**Proteome of whole kidney from wild-type rats [1-443 of 7983]**

Kidneys were taken from wild-type rats that served as controls for LRRK2 G2019S transgenic animals. Tissue lysates were digested and analysed by label-free data-independent mass spectrometry. LRRK2 is highly expressed in kidney, particularly in proximal tubule cells.

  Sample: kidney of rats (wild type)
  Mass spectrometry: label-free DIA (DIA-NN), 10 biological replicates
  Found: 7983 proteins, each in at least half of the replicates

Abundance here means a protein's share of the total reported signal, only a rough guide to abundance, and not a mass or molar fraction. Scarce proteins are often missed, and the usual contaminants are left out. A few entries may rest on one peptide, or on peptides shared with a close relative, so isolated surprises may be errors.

1. P02761, Major urinary protein [4%]
2. Actb/Actg1, Actin, cytoplasmic 1 [1.9%]
3. Atp5f1b, ATP synthase F(1) complex catalytic subunit beta, mitochondrial [1.6%]
4. H2afx [1.5%]
5. Sod1, Superoxide dismutase [Cu-Zn] [1.4%]
6. Aldob, Fructose-bisphosphate aldolase [1.2%]
7. Q00715, Histone H2B type 1 [1.1%]
8. Rida, 2-iminobutanoate/2-iminopropanoate deaminase [0.92%]
9. Aldh6a1, Methylmalonate-semialdehyde/malonate-semialdehyde dehydrogenase [acylating], mitochondrial [0.85%]
10. Gsta3, Glutathione S-transferase alpha-3 [0.82%]
11. Atp5f1a, ATP synthase F(1) complex subunit alpha, mitochondrial [0.82%]
12. Hbb, Hemoglobin subunit beta-1 [0.74%]
13. Slc25a5, ADP/ATP translocase 2 [0.72%]
14. Q6LED0, Histone H3.1 [0.71%]
15. Hao2, 2-Hydroxyacid oxidase 2 [0.7%]
16. Aldoa, Fructose-bisphosphate aldolase A [0.59%]
17. Alb, Albumin [0.58%]
18. Cat, Catalase [0.52%]
19. Akr1a1, Aldo-keto reductase family 1 member A1 [0.51%]
20. Ass1, Argininosuccinate synthase [0.5%]
21. Agxt2, Alanine--glyoxylate aminotransferase 2, mitochondrial [0.49%]
22. H1-4, Histone H1.4 [0.48%]
23. Gapdh, Glyceraldehyde-3-phosphate dehydrogenase [0.46%]
24. Hba1, Hemoglobin subunit alpha-1/2 [0.45%]
25. Atp1a1, Sodium/potassium-transporting ATPase subunit alpha-1 [0.45%]
26. Cox5b, Cytochrome c oxidase subunit 5B, mitochondrial [0.44%]
27. Idh2, Isocitrate dehydrogenase [NADP], mitochondrial [0.43%]
28. Gsta1, Glutathione S-transferase alpha-1 [0.42%]
29. Cox4i1, Cytochrome c oxidase subunit 4 isoform 1, mitochondrial [0.42%]
30. H4c2, Histone H4 [0.42%]
31. Hspd1, 60 kDa heat shock protein, mitochondrial [0.42%]
32. Ppia, Peptidyl-prolyl cis-trans isomerase A [0.41%]
33. Eno1, Alpha-enolase [0.41%]
34. Eef1a1, Elongation factor 1-alpha 1 [0.41%]
35. Glud1, Glutamate dehydrogenase 1, mitochondrial [0.4%]
36. Hspe1, 10 kDa heat shock protein, mitochondrial [0.38%]
37. Prdx1, Peroxiredoxin-1 [0.38%]
38. Hspa5, Endoplasmic reticulum chaperone BiP [0.37%]
39. Cox6b1 [0.37%]
40. Hspa8, Heat shock cognate 71 kDa protein [0.36%]
41. Dao, D-amino-acid oxidase [0.36%]
42. Lyz1, Lysozyme C-1 [0.34%]
43. Aadat, Kynurenine/alpha-aminoadipate aminotransferase, mitochondrial [0.33%]
44. Aco2, Aconitate hydratase, mitochondrial [0.32%]
45. P11517, Hemoglobin subunit beta-2 [0.32%]
46. Ldhb, L-lactate dehydrogenase B chain [0.31%]
47. Cox5a, Cytochrome c oxidase subunit 5A, mitochondrial [0.3%]
48. Rdx, Radixin [0.3%]
49. Akr1e2, 1,5-anhydro-D-fructose reductase [0.29%]
50. Atp1b1, Sodium/potassium-transporting ATPase subunit beta-1 [0.29%]
51. Rps27a, Ubiquitin-ribosomal protein eS31 fusion protein [0.29%]
52. Acy1a, Aminoacylase-1A [0.29%]
53. Fbp1, Fructose-1,6-bisphosphatase 1 [0.28%]
54. Hadh, Hydroxyacyl-coenzyme A dehydrogenase, mitochondrial [0.26%]
55. Ndufa4 [0.25%]
56. Atp5pd, ATP synthase peripheral stalk subunit d, mitochondrial [0.25%]
57. Mdh1, Malate dehydrogenase, cytoplasmic [0.25%]
58. Ak4, Adenylate kinase 4, mitochondrial [0.24%]
59. Atp5f1d, ATP synthase F(1) complex subunit delta, mitochondrial [0.24%]
60. Suclg1, Succinate--CoA ligase [ADP/GDP-forming] subunit alpha, mitochondrial [0.24%]
61. Txn, Thioredoxin [0.24%]
62. Mdh2, Malate dehydrogenase, mitochondrial [0.23%]
63. Atp5mf, ATP synthase F(0) complex subunit f, mitochondrial [0.23%]
64. Ddt, D-dopachrome decarboxylase [0.23%]
65. Cryz, Quinone oxidoreductase [0.23%]
66. Nherf1, Na(+)/H(+) exchange regulatory cofactor NHE-RF1 [0.22%]
67. Idh1, Isocitrate dehydrogenase [NADP] cytoplasmic [0.22%]
68. Nit2, Omega-amidase NIT2 [0.22%]
69. Park7, Parkinson disease protein 7 homolog [0.22%]
70. Slc25a4, ADP/ATP translocase 1 [0.22%]
71. Tpi1, Triosephosphate isomerase [0.21%]
72. Prdx4, Peroxiredoxin-4 [0.21%]
73. Sult1c2a, Sulfotransferase 1C2A [0.21%]
74. Tubb5, Tubulin beta-5 chain [0.21%]
75. Ctsa [0.2%]
76. Tuba4a, Tubulin alpha-4A chain [0.2%]
77. Calr, Calreticulin [0.2%]
78. Gstt3 [0.2%]
79. Gclc, Glutamate--cysteine ligase catalytic subunit [0.19%]
80. Gpx3, Glutathione peroxidase 3 [0.19%]
81. Gatm, Glycine amidinotransferase, mitochondrial [0.19%]
82. Pdzk1, Na(+)/H(+) exchange regulatory cofactor NHE-RF3 [0.19%]
83. Ezr, Ezrin [0.19%]
84. Hoga1, 4-hydroxy-2-oxoglutarate aldolase, mitochondrial [0.19%]
85. Q5U2Q3, Ester hydrolase C11orf54 homolog [0.18%]
86. Mif, Macrophage migration inhibitory factor [0.18%]
87. Ces1f, Liver carboxylesterase 1F [0.18%]
88. Nme2, Nucleoside diphosphate kinase B [0.18%]
89. Gclm, Glutamate--cysteine ligase regulatory subunit [0.18%]
90. Calm1/Calm2/Calm3, Calmodulin-1 [0.17%]
91. Akr7a3, Aldo-keto reductase family 7 member A3 [0.17%]
92. Tst, Thiosulfate sulfurtransferase [0.17%]
93. H2bc1, Histone H2B type 1-A [0.16%]
94. Aldh8a1, 2-aminomuconic semialdehyde dehydrogenase [0.16%]
95. Acsm2, Acyl-coenzyme A synthetase ACSM2, mitochondrial [0.16%]
96. Pgk1, Phosphoglycerate kinase 1 [0.16%]
97. Pgam1, Phosphoglycerate mutase 1 [0.16%]
98. Sord, Sorbitol dehydrogenase [0.16%]
99. Fahd1, Oxaloacetate tautomerase FAHD1, mitochondrial [0.16%]
100. Gstt2, Glutathione S-transferase theta-2 [0.16%]
101. Cox6c2, Cytochrome c oxidase subunit 6C-2 [0.16%]
102. Ctsb, Cathepsin B [0.15%]
103. Prdx5, Peroxiredoxin-5, mitochondrial [0.15%]
104. Glul, Glutamine synthetase [0.15%]
105. Ethe1 [0.15%]
106. Cycs, Cytochrome c, somatic [0.15%]
107. Akr7a2, Aflatoxin B1 aldehyde reductase member 2 [0.15%]
108. Aldh2, Aldehyde dehydrogenase, mitochondrial [0.15%]
109. Pc, Pyruvate carboxylase, mitochondrial [0.15%]
110. Ddah1, N(G),N(G)-dimethylarginine dimethylaminohydrolase 1 [0.15%]
111. Ca2, Carbonic anhydrase 2 [0.15%]
112. Fh, Fumarate hydratase, mitochondrial [0.15%]
113. Cisd1, CDGSH iron-sulfur domain-containing protein 1 [0.14%]
114. Rgn, Regucalcin [0.14%]
115. Hsp90ab1, Heat shock protein HSP 90-beta [0.14%]
116. Dld, Dihydrolipoyl dehydrogenase, mitochondrial [0.14%]
117. Dlst, Dihydrolipoyllysine-residue succinyltransferase component of 2-oxoglutarate dehydrogenase complex, mitochondrial [0.14%]
118. Hspa9, Stress-70 protein, mitochondrial [0.14%]
119. Gstp1, Glutathione S-transferase P [0.14%]
120. Prdx6, Peroxiredoxin-6 [0.14%]
121. Got2, Aspartate aminotransferase, mitochondrial [0.14%]
122. Ywhaq, 14-3-3 protein theta [0.13%]
123. Uqcrq, Cytochrome b-c1 complex subunit 8 [0.13%]
124. Hint1, Adenosine 5'-monophosphoramidase HINT1 [0.13%]
125. Sdhb, Succinate dehydrogenase [ubiquinone] iron-sulfur subunit, mitochondrial [0.13%]
126. Hnrnpa3, Heterogeneous nuclear ribonucleoprotein A3 [0.13%]
127. Gss, Glutathione synthetase [0.13%]
128. LOC134480898, Glyceraldehyde-3-phosphate dehydrogenase [0.13%]
129. Cpq, Carboxypeptidase Q [0.13%]
130. Mt-co2, Cytochrome c oxidase subunit 2 [0.13%]
131. Glyat, Glycine N-acyltransferase [0.13%]
132. Acaa2, 3-ketoacyl-CoA thiolase, mitochondrial [0.13%]
133. Eno3, Beta-enolase [0.13%]
134. S100a6, Protein S100-A6 [0.13%]
135. Hmgb1, High mobility group protein B1 [0.13%]
136. Gdi2, Rab GDP dissociation inhibitor beta [0.12%]
137. Aldh9a1, 4-trimethylaminobutyraldehyde dehydrogenase [0.12%]
138. Ggt1, Glutathione hydrolase 1 proenzyme [0.12%]
139. Psap, Prosaposin [0.12%]
140. Mgam, Maltase-glucoamylase 2 [0.12%]
141. Gsta4, Glutathione S-transferase alpha-4 [0.12%]
142. Acat1, Acetyl-CoA acetyltransferase, mitochondrial [0.12%]
143. Slc3a1, Amino acid transporter heavy chain SLC3A1 [0.12%]
144. Aldh7a1, Alpha-aminoadipic semialdehyde dehydrogenase [0.12%]
145. Sod2, Superoxide dismutase [Mn], mitochondrial [0.12%]
146. Dbi, Acyl-CoA-binding protein [0.12%]
147. Selenbp1, Methanethiol oxidase [0.12%]
148. Acadl, Long-chain specific acyl-CoA dehydrogenase, mitochondrial [0.12%]
149. Pdia3, Protein disulfide-isomerase A3 [0.12%]
150. Gpd1, Glycerol-3-phosphate dehydrogenase [NAD(+)], cytoplasmic [0.12%]
151. Uqcrc2, Cytochrome b-c1 complex subunit 2, mitochondrial [0.12%]
152. Clic1, Chloride intracellular channel protein 1 [0.11%]
153. Ahnak, AHNAK nucleoprotein [0.11%]
154. Atp6v1a, V-type proton ATPase catalytic subunit A [0.11%]
155. Tpm3, Tropomyosin alpha-3 chain [0.11%]
156. Cyb5a, Cytochrome b5 [0.11%]
157. Atp5f1c, ATP synthase F(1) complex subunit gamma, mitochondrial [0.11%]
158. Pyroxd2, Pyridine nucleotide-disulfide oxidoreductase domain-containing protein 2 [0.11%]
159. Sdha, Succinate dehydrogenase [ubiquinone] flavoprotein subunit, mitochondrial [0.11%]
160. Sult1c2, Sulfotransferase 1C2 [0.11%]
161. Mpst, 3-mercaptopyruvate sulfurtransferase [0.11%]
162. Myl6 [0.11%]
163. Ywhae, 14-3-3 protein epsilon [0.11%]
164. Pdzk1ip1, PDZK1-interacting protein 1 [0.11%]
165. S100a11, Protein S100-A11 [0.1%]
166. Hsp90b1, Endoplasmin [0.1%]
167. Vdac1, Non-selective voltage-gated ion channel VDAC1 [0.1%]
168. Actbl2, Actin, beta-like 2 [0.1%]
169. Ttr, Transthyretin [0.1%]
170. Cyc1, Cytochrome c-1 [0.1%]
171. Msn, Moesin [0.1%]
172. Pebp1, Phosphatidylethanolamine-binding protein 1 [0.1%]
173. Cotl1, Coactosin-like protein [0.099%]
174. Ctsh, Pro-cathepsin H [0.098%]
175. Anpep, Aminopeptidase N [0.098%]
176. Anxa5, Annexin A5 [0.098%]
177. Grhpr, Glyoxylate reductase/hydroxypyruvate reductase [0.097%]
178. Pcbd1, Pterin-4-alpha-carbinolamine dehydratase [0.097%]
179. Hspa2, Heat shock-related 70 kDa protein 2 [0.096%]
180. Dpp4, Dipeptidyl peptidase 4 [0.096%]
181. Cs, Citrate synthase [0.095%]
182. Slc25a10, Mitochondrial dicarboxylate carrier [0.095%]
183. Slc4a4, Electrogenic sodium bicarbonate cotransporter 1 [0.095%]
184. Cltc, Clathrin heavy chain [0.093%]
185. Suclg2, Succinate--CoA ligase [GDP-forming] subunit beta, mitochondrial [0.093%]
186. Aldh4a1 [0.093%]
187. P56571, ES1 protein homolog, mitochondrial [0.092%]
188. Pter, N-acetyltaurine hydrolase [0.091%]
189. Atp6v1g1, V-type proton ATPase subunit G [0.091%]
190. Hnrnpa2b1, Heterogeneous nuclear ribonucleoproteins A2/B1 [0.091%]
191. Hibadh, 3-hydroxyisobutyrate dehydrogenase, mitochondrial [0.091%]
192. Ndufb1, NADH dehydrogenase [ubiquinone] 1 beta subcomplex subunit 1 [0.09%]
193. Aqp1, Aquaporin-1 [0.09%]
194. Vil1 [0.09%]
195. Akr1c12, Aldo-keto reductase family 1, member C12 [0.089%]
196. Cryl1, Lambda-crystallin homolog [0.089%]
197. Tubb4b, Tubulin beta-4B chain [0.089%]
198. Gsto1, Glutathione S-transferase omega-1 [0.089%]
199. Cth, Cystathionine gamma-lyase [0.088%]
200. P4hb, Protein disulfide-isomerase [0.088%]
201. Eif5a, Eukaryotic translation initiation factor 5A-1 [0.088%]
202. Cndp2, Cytosolic non-specific dipeptidase [0.088%]
203. Atp5if1, ATPase inhibitor, mitochondrial [0.087%]
204. Etfa, Electron transfer flavoprotein subunit alpha, mitochondrial [0.087%]
205. Myh9, Myosin-9 [0.086%]
206. Cdh16, Cadherin-16 [0.085%]
207. Nat8b, N-acetyltransferase 8B [0.084%]
208. Vdac2, Non-selective voltage-gated ion channel VDAC2 [0.084%]
209. Atp6v1b2, V-type proton ATPase subunit B, brain isoform [0.084%]
210. Basp1, Brain acid soluble protein 1 [0.084%]
211. Hsp90aa1, Heat shock protein HSP 90-alpha [0.082%]
212. Ak2, Adenylate kinase 2, mitochondrial [0.082%]
213. Nipsnap1, Nipsnap homolog 1 [0.082%]
214. Ndufa2, NADH dehydrogenase [ubiquinone] 1 alpha subcomplex subunit 2 [0.082%]
215. Hba-a2 [0.08%]
216. Slc5a2, Sodium/glucose cotransporter 2 [0.08%]
217. Chdh, Choline dehydrogenase, mitochondrial [0.079%]
218. Tf, Serotransferrin [0.079%]
219. Tkt, Transketolase [0.079%]
220. Khk, Ketohexokinase [0.078%]
221. Acy3, N-acyl-aromatic-L-amino acid amidohydrolase (carboxylate-forming) [0.077%]
222. Aldh1a1, Aldehyde dehydrogenase 1A1 [0.076%]
223. Abhd14b, Putative protein-lysine deacylase ABHD14B [0.075%]
224. Fth1, Ferritin [0.075%]
225. Prdx3, Thioredoxin-dependent peroxide reductase, mitochondrial [0.075%]
226. Oat, Ornithine aminotransferase, mitochondrial [0.075%]
227. Nnt, NAD(P) transhydrogenase, mitochondrial [0.074%]
228. Eci1, Enoyl-CoA delta isomerase 1, mitochondrial [0.074%]
229. Scp2, Sterol carrier protein 2 [0.074%]
230. Hadhb, Trifunctional enzyme subunit beta, mitochondrial [0.074%]
231. Cyp4a2, Cytochrome P450 4A2 [0.073%]
232. Slc25a13, Electrogenic aspartate/glutamate antiporter SLC25A13, mitochondrial [0.072%]
233. Galm, Galactose mutarotase [0.072%]
234. Atp5po, ATP synthase peripheral stalk subunit OSCP, mitochondrial [0.071%]
235. Pdha1, Pyruvate dehydrogenase E1 component subunit alpha, somatic form, mitochondrial [0.071%]
236. Hnrnpd, Heterogeneous nuclear ribonucleoprotein D0 [0.07%]
237. Vav2, Vav guanine nucleotide exchange factor 2 [0.07%]
238. Immt, MICOS complex subunit MIC60 [0.07%]
239. Actn4, Alpha-actinin-4 [0.07%]
240. Clic4, Chloride intracellular channel protein [0.069%]
241. Hint2, Histidine triad nucleotide binding protein 2 [0.069%]
242. Rpl12, Large ribosomal subunit protein uL11 [0.069%]
243. Ehhadh, Peroxisomal bifunctional enzyme [0.069%]
244. Ywhag, 14-3-3 protein gamma [0.069%]
245. Cmpk1, UMP-CMP kinase [0.068%]
246. Col1a1, Collagen alpha-1(I) chain [0.068%]
247. Krt8, Keratin, type II cytoskeletal 8 [0.068%]
248. Uqcrb, Cytochrome b-c1 complex subunit 7 [0.067%]
249. C1qbp, Complement component 1 Q subcomponent-binding protein, mitochondrial [0.067%]
250. Haao, 3-hydroxyanthranilate 3,4-dioxygenase [0.067%]
251. Slc25a3, Solute carrier family 25 member 3 [0.066%]
252. Tmlhe, Trimethyllysine dioxygenase, mitochondrial [0.066%]
253. Pdhb, Pyruvate dehydrogenase E1 component subunit beta, mitochondrial [0.066%]
254. Tpm4, Tropomyosin alpha-4 chain [0.066%]
255. Ndufv2, NADH dehydrogenase [ubiquinone] flavoprotein 2, mitochondrial [0.066%]
256. Idh3B, Isocitrate dehydrogenase [NAD] subunit beta, mitochondrial [0.066%]
257. Pbld, Phenazine biosynthesis-like domain-containing protein [0.066%]
258. Atp6v0a4 [0.066%]
259. Napsa [0.065%]
260. Fah, Fumarylacetoacetase [0.065%]
261. Fmo3, Flavin-containing monooxygenase 3 [0.065%]
262. Fam120a, Family with sequence similarity 120 member A [0.065%]
263. Pepd, Xaa-Pro dipeptidase [0.065%]
264. Gnai2, Guanine nucleotide-binding protein G(i) subunit alpha-2 [0.065%]
265. Gpi, Glucose-6-phosphate isomerase [0.064%]
266. Rplp2, Large ribosomal subunit protein P2 [0.064%]
267. Ywhaz, 14-3-3 protein zeta/delta [0.064%]
268. Fam151a, Protein FAM151A [0.063%]
269. Pdxk, Pyridoxal kinase [0.062%]
270. Nit1, Deaminated glutathione amidase [0.062%]
271. Cmbl, Carboxymethylenebutenolidase homolog [0.061%]
272. Atp5f1e, ATP synthase F(1) complex subunit epsilon, mitochondrial [0.061%]
273. Pfn1, Profilin-1 [0.061%]
274. H1-0, Histone H1.0 [0.061%]
275. Fxyd2, Sodium/potassium-transporting ATPase subunit gamma [0.061%]
276. Ganab, Glucosidase II alpha subunit [0.06%]
277. Rab11b, Ras-related protein Rab-11B [0.06%]
278. Pls1, Plastin 1 [0.06%]
279. Bphl, Biphenyl hydrolase-like (Serine hydrolase) [0.06%]
280. Ndufv1, NADH dehydrogenase [ubiquinone] flavoprotein 1, mitochondrial [0.059%]
281. Akr1c12l1, Aldo-keto reductase family 1, member C12-like 1 [0.059%]
282. Hsd17b10, 3-hydroxyacyl-CoA dehydrogenase type-2 [0.059%]
283. Sptbn1 [0.059%]
284. Dlat, Dihydrolipoyllysine-residue acetyltransferase component of pyruvate dehydrogenase complex, mitochondrial [0.059%]
285. Aco1, Cytoplasmic aconitate hydratase [0.059%]
286. Ak3, GTP:AMP phosphotransferase AK3, mitochondrial [0.058%]
287. Cox7a2, Cytochrome c oxidase subunit 7A2, mitochondrial [0.058%]
288. Hagh, Hydroxyacylglutathione hydrolase, mitochondrial [0.058%]
289. H2ac18, Histone H2A type 2-A [0.058%]
290. Ndufc2 [0.058%]
291. Hmgcl, Hydroxymethylglutaryl-CoA lyase, mitochondrial [0.057%]
292. Idh3a, Isocitrate dehydrogenase [NAD] subunit alpha, mitochondrial [0.057%]
293. Hadha, Trifunctional enzyme subunit alpha, mitochondrial [0.057%]
294. Ndufab1, Acyl carrier protein [0.057%]
295. Decr1, 2,4-dienoyl-CoA reductase [(3E)-enoyl-CoA-producing], mitochondrial [0.057%]
296. Ppa1, inorganic diphosphatase [0.057%]
297. Vps29, Vacuolar protein sorting-associated protein 29 [0.057%]
298. Epb41l3, Erythrocyte membrane protein band 4.1-like 3 [0.057%]
299. A0A0G2JY70 [0.056%]
300. Hpd, 4-hydroxyphenylpyruvate dioxygenase [0.056%]
301. Ndufs3, NADH dehydrogenase [ubiquinone] iron-sulfur protein 3, mitochondrial [0.056%]
302. Lasp1, LIM and SH3 domain protein 1 [0.055%]
303. Calb1, Calbindin [0.055%]
304. Amt, Aminomethyltransferase, mitochondrial [0.055%]
305. Fahd2a, Oxaloacetate tautomerase Fahd2a, mitochondrial [0.055%]
306. Hnrnpu, Heterogeneous nuclear ribonucleoprotein U [0.055%]
307. Phb1, Prohibitin 1 [0.055%]
308. Tufm, Elongation factor Tu, mitochondrial [0.055%]
309. Mup5 [0.055%]
310. Acss1, Acetyl-coenzyme A synthetase [0.054%]
311. Tkfc, Triokinase/FMN cyclase [0.054%]
312. Comt, Catechol O-methyltransferase [0.054%]
313. Akr1b1, Aldo-keto reductase family 1 member B1 [0.054%]
314. Rhoa, Transforming protein RhoA [0.053%]
315. Gm2a, GM2 ganglioside activator [0.053%]
316. A0A0G2K3G4 [0.053%]
317. Rps12, Small ribosomal subunit protein eS12 [0.053%]
318. Npc2, NPC intracellular cholesterol transporter 2 [0.053%]
319. Lactb2, Endoribonuclease LACTB2 [0.053%]
320. Mccc2, Methylcrotonoyl-CoA carboxylase beta chain, mitochondrial [0.052%]
321. Rps28, Small ribosomal subunit protein eS28 [0.052%]
322. Lamp1, Lysosome-associated membrane glycoprotein 1 [0.052%]
323. Ndufa9, NADH dehydrogenase [ubiquinone] 1 alpha subcomplex subunit 9, mitochondrial [0.052%]
324. Acot1, Acyl-coenzyme A thioesterase 1 [0.051%]
325. Gpx1, Glutathione peroxidase 1 [0.051%]
326. Phb2, Prohibitin-2 [0.051%]
327. Rlc-a, Myosin regulatory light chain RLC-A [0.05%]
328. Ndufs2, NADH dehydrogenase [ubiquinone] iron-sulfur protein 2, mitochondrial [0.05%]
329. Pkm, Pyruvate kinase PKM [0.05%]
330. Tuba1c, Tubulin alpha-1C chain [0.05%]
331. Hspg2, Heparan sulfate proteoglycan 2 [0.05%]
332. Wdr1, WD repeat-containing protein 1 [0.05%]
333. Gnb1, Guanine nucleotide-binding protein G(I)/G(S)/G(T) subunit beta-1 [0.05%]
334. Ivd, Isovaleryl-CoA dehydrogenase, mitochondrial [0.049%]
335. Mup4l4, Lipocalin/cytosolic fatty-acid binding domain-containing protein [0.049%]
336. Slc22a6, Solute carrier family 22 member 6 [0.049%]
337. Vim, Vimentin [0.049%]
338. Crym, Ketimine reductase mu-crystallin [0.049%]
339. Aspa, Aspartoacylase [0.049%]
340. Pccb, Propionyl-CoA carboxylase beta chain, mitochondrial [0.049%]
341. Tsc2, Tuberin [0.048%]
342. Abat, 4-aminobutyrate aminotransferase, mitochondrial [0.048%]
343. Cryab, Alpha-crystallin B chain [0.048%]
344. Prdx2, Peroxiredoxin-2 [0.048%]
345. Cfl1, Cofilin-1 [0.048%]
346. Ldha, L-lactate dehydrogenase A chain [0.048%]
347. Rps3a, Small ribosomal subunit protein eS1 [0.048%]
348. Fmo1, Flavin-containing monooxygenase 1 [0.047%]
349. Txndc17, Thioredoxin domain-containing protein 17 [0.047%]
350. Suox, Sulfite oxidase, mitochondrial [0.047%]
351. Iah1, Isoamyl acetate-hydrolyzing esterase 1 homolog [0.047%]
352. Uba1, Ubiquitin-like modifier-activating enzyme 1 [0.047%]
353. Arf5, ADP-ribosylation factor 5 [0.047%]
354. Cyp2c23, Cytochrome P450 2C23 [0.047%]
355. Chchd3, Coiled-coil-helix-coiled-coil-helix domain containing 3 [0.047%]
356. Ndufs1, NADH-ubiquinone oxidoreductase 75 kDa subunit, mitochondrial [0.046%]
357. Scpep1, Retinoid-inducible serine carboxypeptidase [0.046%]
358. Ces2g [0.046%]
359. Ran, GTP-binding nuclear protein Ran [0.046%]
360. Atp6v0d1, V-type proton ATPase subunit [0.046%]
361. Pck1, Phosphoenolpyruvate carboxykinase, cytosolic [GTP] [0.046%]
362. Mme, Neprilysin [0.045%]
363. Ndufb6 [0.045%]
364. Hnrnpa0, Heterogeneous nuclear ribonucleoprotein A0 [0.045%]
365. Amacr, Alpha-methylacyl-CoA racemase [0.045%]
366. Dcxr, L-xylulose reductase [0.045%]
367. Eef2, Elongation factor 2 [0.045%]
368. Apoe, Apolipoprotein E [0.045%]
369. Rpl10a, Large ribosomal subunit protein uL1 [0.045%]
370. Trpm7, Transient receptor potential cation channel subfamily M member 7 [0.045%]
371. Afg2a, AFG2 AAA ATPase homolog A [0.045%]
372. Rpl19, Large ribosomal subunit protein eL19 [0.045%]
373. Msra, Mitochondrial peptide methionine sulfoxide reductase [0.045%]
374. Krt18, Keratin, type I cytoskeletal 18 [0.044%]
375. Mgll, Monoglyceride lipase [0.044%]
376. Fabp3, Fatty acid-binding protein, heart [0.044%]
377. Sucla2, Succinate--CoA ligase [ADP-forming] subunit beta, mitochondrial [0.044%]
378. Hpx, Hemopexin [0.044%]
379. Eci2, Enoyl-CoA delta isomerase 2 [0.044%]
380. Glo1, Lactoylglutathione lyase [0.044%]
381. Hnrnph2, Heterogeneous nuclear ribonucleoprotein H2 [0.044%]
382. Aldh1l1, Cytosolic 10-formyltetrahydrofolate dehydrogenase [0.044%]
383. Taldo1, Transaldolase [0.043%]
384. Ehd1, EH domain-containing protein 1 [0.043%]
385. Mthfd1, C-1-tetrahydrofolate synthase, cytoplasmic [0.043%]
386. Ggct, gamma-glutamylcyclotransferase [0.043%]
387. Ndufa7, NADH dehydrogenase [ubiquinone] 1 alpha subcomplex subunit 7 [0.043%]
388. Acadvl, Very long-chain specific acyl-CoA dehydrogenase, mitochondrial [0.043%]
389. Ndufb10, NADH dehydrogenase [ubiquinone] 1 beta subcomplex subunit 10 [0.043%]
390. Tagln2, Transgelin-2 [0.043%]
391. Atp6v1f, V-type proton ATPase subunit F [0.043%]
392. Podxl, Podocalyxin [0.043%]
393. Ppa2, inorganic diphosphatase [0.042%]
394. Cstb, Cystatin-B [0.042%]
395. Mccc1, Methylcrotonoyl-CoA carboxylase subunit alpha, mitochondrial [0.042%]
396. Rab7a, Ras-related protein Rab-7a [0.042%]
397. Pah, Phenylalanine-4-hydroxylase [0.042%]
398. Cox7c, Cytochrome c oxidase subunit 7C, mitochondrial [0.042%]
399. Rpl35a, Large ribosomal subunit protein eL33 [0.042%]
400. Atic, Bifunctional purine biosynthesis protein ATIC [0.041%]
401. Atp5me, ATP synthase F(0) complex subunit e, mitochondrial [0.041%]
402. Rps15a, Small ribosomal subunit protein uS8 [0.041%]
403. Cct8, T-complex protein 1 subunit theta [0.041%]
404. Upb1, Beta-ureidopropionase [0.04%]
405. Dmgdh, Dimethylglycine dehydrogenase, mitochondrial [0.04%]
406. Acmsd, 2-amino-3-carboxymuconate-6-semialdehyde decarboxylase [0.04%]
407. Tmed4, Transmembrane p24 trafficking protein 4 [0.04%]
408. Dhrs4, Dehydrogenase/reductase SDR family member 4 [0.04%]
409. Gba3, Cytosolic beta-glucosidase [0.04%]
410. Sfxn1 [0.04%]
411. Ugt2b7, UDP-glucuronosyltransferase 2B7 [0.039%]
412. Col1a2, Collagen alpha-2(I) chain [0.039%]
413. Atp5mg, ATP synthase F(0) complex subunit g, mitochondrial [0.039%]
414. Phgdh, D-3-phosphoglycerate dehydrogenase [0.039%]
415. Rps21, Small ribosomal subunit protein eS21 [0.039%]
416. Dhrs7l1, Dehydrogenase/reductase (SDR family) member 7 [0.039%]
417. Xylb, Xylulose kinase [0.038%]
418. Anp32b, Acidic leucine-rich nuclear phosphoprotein 32 family member B [0.038%]
419. Xpnpep2, Xaa-Pro aminopeptidase 2 [0.038%]
420. Tpt1, Translationally-controlled tumor protein [0.038%]
421. Vcp, Transitional endoplasmic reticulum ATPase [0.038%]
422. Aifm1, Apoptosis-inducing factor 1, mitochondrial [0.038%]
423. Rap1b, Ras-related protein Rap-1b [0.038%]
424. Gstz1, Maleylacetoacetate isomerase [0.038%]
425. Rpl27, Large ribosomal subunit protein eL27 [0.038%]
426. Ahcy, Adenosylhomocysteinase [0.038%]
427. Npm1, Nucleophosmin [0.038%]
428. Etfdh, Electron transfer flavoprotein-ubiquinone oxidoreductase, mitochondrial [0.037%]
429. Kif5a, Kinesin heavy chain isoform 5A [0.037%]
430. Clta, Clathrin light chain A [0.037%]
431. Add1, Alpha-adducin [0.037%]
432. Ndrg1, Protein NDRG1 [0.037%]
433. Frrs1, Ferric-chelate reductase 1 [0.037%]
434. Rpl5, Large ribosomal subunit protein uL18 [0.037%]
435. Dbt, Dihydrolipoamide acetyltransferase component of pyruvate dehydrogenase complex [0.037%]
436. Ywhab, 14-3-3 protein beta/alpha [0.037%]
437. Arhgdia, Rho GDP-dissociation inhibitor 1 [0.037%]
438. Sfxn1, Sideroflexin-1 [0.037%]
439. Rps18, Small ribosomal subunit protein uS13 [0.036%]
440. Rps25, Small ribosomal subunit protein eS25 [0.036%]
441. Mgst3, Microsomal glutathione S-transferase 3 [0.036%]
442. Pcbp2, Poly(RC) binding protein 2 [0.036%]
443. Col4a1, Collagen type IV alpha 1 chain [0.036%]

Proximal tubule metabolism is prominent, including aldolase B, 2-hydroxyacid oxidase 2, alanine-glyoxylate aminotransferase 2, D-amino-acid oxidase and alpha-class glutathione S-transferases, along with many mitochondrial respiratory proteins. Alpha-2u globulin ranks first because male rats make it in the liver and the proximal tubule takes it up from the filtrate. Hemoglobin and albumin show that the tissue holds blood.